3,4-Dihydroxyphenylglycol

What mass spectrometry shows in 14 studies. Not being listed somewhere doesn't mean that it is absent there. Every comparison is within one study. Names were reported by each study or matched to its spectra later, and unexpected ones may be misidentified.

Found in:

feces (Homo sapiens)	3 studies
urine (Homo sapiens)	2 studies
L1 larva (Caenorhabditis elegans)	1 study
pancreas (Homo sapiens)	1 study
blood plasma (Homo sapiens)	1 study
intestinal lumen (Homo sapiens)	1 study
stool (Homo sapiens)	1 study
blood serum (Homo sapiens)	1 study
liver (Macaca fascicularis)	1 study
blood serum (Macaca fascicularis)	1 study
hepatic portal vein serum (Macaca fascicularis)	1 study
cerebral cortex (Mus musculus)	1 study
feces (microbial community with Homo sapiens)	1 study

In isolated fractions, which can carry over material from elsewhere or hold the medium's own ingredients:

culture medium (Homo sapiens)	1 study